mTOR-associated proteins purified from mouse NK cells stimulated with IL-15 plus IL-18

Natural killer cells from mice carrying a One-Strep tag on endogenous mTOR were expanded in culture, rested briefly without IL-2 and stimulated for 15 minutes with IL-15 and IL-18 together. This cytokine pair strongly activates NK cells. mTOR complexes were captured from a CHAPS lysate on Strep-Tactin beads and compared with pull-downs from untagged wild-type cells treated the same way. Raptor is the defining scaffold subunit of mTORC1, the complex that promotes growth and metabolism in activated lymphocytes.

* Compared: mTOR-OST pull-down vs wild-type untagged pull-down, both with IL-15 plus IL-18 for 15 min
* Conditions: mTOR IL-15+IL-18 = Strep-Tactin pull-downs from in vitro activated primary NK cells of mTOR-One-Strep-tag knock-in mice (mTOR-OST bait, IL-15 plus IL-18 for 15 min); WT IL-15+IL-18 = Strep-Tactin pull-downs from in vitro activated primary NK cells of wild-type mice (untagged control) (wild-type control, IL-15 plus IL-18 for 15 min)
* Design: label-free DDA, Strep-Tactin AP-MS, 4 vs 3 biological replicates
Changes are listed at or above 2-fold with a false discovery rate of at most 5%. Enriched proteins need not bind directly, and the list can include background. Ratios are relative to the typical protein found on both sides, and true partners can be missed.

Of 583 proteins compared, 2 were enriched.

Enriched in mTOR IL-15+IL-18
* Mtor – Serine/threonine-protein kinase mTOR — 4800x
* Rptor – Regulatory-associated protein of mTOR — 500x

Apart from the mTOR bait, the only protein passing the threshold is Raptor, the core mTORC1 subunit. It is several hundred-fold above the untagged control. Other known partners may still co-purify below the cut-off.